## TG 14:0_14:0_18:2

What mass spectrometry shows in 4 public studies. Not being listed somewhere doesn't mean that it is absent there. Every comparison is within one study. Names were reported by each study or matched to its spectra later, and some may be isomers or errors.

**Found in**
- lung (Mus musculus): 2 studies
- blood plasma (Homo sapiens): 1 study
- small intestine (Mus musculus): 1 study
- lung (Mus musculus with Mycobacterium tuberculosis): 1 study